== Gallus gallus CLIP1 – CAP-Gly domain-containing linker protein 1 ==

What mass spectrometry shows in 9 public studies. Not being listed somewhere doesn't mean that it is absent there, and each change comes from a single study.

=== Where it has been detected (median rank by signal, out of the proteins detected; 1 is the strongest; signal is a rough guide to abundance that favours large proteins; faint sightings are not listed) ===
* bursa of Fabricius (Gallus gallus with Reticuloendotheliosis virus): no. 130 of 5600 (1 study)
* embryonic fibroblasts: no. 620 of 2300 (1 study)
* DT40 cells: no. 950 of 5100 (2 studies, 300 to 1600)
* brain: no. 2500 of 6300 (1 study)
* midbrain: no. 2500 of 5800 (1 study)
* liver: no. 2700 of 5300 (1 study)

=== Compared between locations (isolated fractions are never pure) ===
* migrasomes (collagen) vs cell body [Gallus gallus embryo cells]: 1.6x lower (n=3)
* migrasomes (trypsin) vs cell body [Gallus gallus embryo cells]: 1.7x lower (n=2)

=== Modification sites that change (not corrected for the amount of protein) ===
* S198+S207 phosphorylation (O42184): diapause (cold storage at 16 °C for about a week) vs fresh [chicken embryos (blastoderm)]: 1.5x lower (n=3)
* S313 phosphorylation (O42184): diapause (cold storage at 16 °C for about a week) vs fresh [chicken embryos (blastoderm)]: 1.8x higher (n=3)
* S313 phosphorylation (O42184): 4 h incubation at 37.8 °C vs diapause [chicken embryos (blastoderm)]: 2.6x lower (n=3)